# exbB Biopolymer transport protein ExbB in Bordetella pertussis

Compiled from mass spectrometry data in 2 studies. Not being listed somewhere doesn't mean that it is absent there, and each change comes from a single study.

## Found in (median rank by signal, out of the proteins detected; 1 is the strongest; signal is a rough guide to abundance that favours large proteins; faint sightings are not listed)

cultured cells — no. 1100 of 2300 (1 study)

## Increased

iron-depleted vs iron-replete medium, wild type [Bordetella pertussis Tohama I cultured in Steiner-Scholte medium]: quantified only in WT iron-depleted (n=4)
iron-depleted vs iron-replete medium, hfq mutant [Bordetella pertussis Tohama I cultured in Steiner-Scholte medium]: quantified only in hfq mutant iron-depleted (n=4)